**Felis catus NID1 – Nidogen 1 [A0ABI7YTU5]**

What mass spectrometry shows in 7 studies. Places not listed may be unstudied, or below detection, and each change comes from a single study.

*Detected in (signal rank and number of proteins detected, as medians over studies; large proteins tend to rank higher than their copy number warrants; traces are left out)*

adipose tissue [no. 40 of 350 (1 study)]
skeletal muscle [no. 280 of 2100 (1 study)]
connective tissue [no. 320 of 1800 (1 study)]
urine [no. 130 of 200 (1 study)]
heart [no. 220 of 530 (1 study)]
blood serum [no. 500 of 1600 (1 study)]
brain [no. 780 of 1300 (1 study)]
renal cortex [no. 1300 of 2600 (1 study)]
renal medulla [no. 1400 of 2400 (1 study)]

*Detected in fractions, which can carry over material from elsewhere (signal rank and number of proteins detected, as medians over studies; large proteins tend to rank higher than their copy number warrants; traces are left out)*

kidney, amyloid fibril extract [no. 49 of 390 (1 study)]